# PC O-16:1_20:3

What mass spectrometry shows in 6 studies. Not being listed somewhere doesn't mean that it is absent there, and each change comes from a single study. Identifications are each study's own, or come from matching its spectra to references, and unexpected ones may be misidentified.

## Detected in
right ventricle (Ovis aries) [2 studies]
tongue (Homo sapiens) [1 study]
superior frontal grey matter (Homo sapiens) [1 study]
superior frontal white matter (Homo sapiens) [1 study]
superior parietal grey matter (Homo sapiens) [1 study]
superior parietal white matter (Homo sapiens) [1 study]
A549 cells (Homo sapiens) [1 study]
A549 cells (Homo sapiens with Rickettsia parkeri) [1 study]
adrenal gland (Mus musculus) [1 study]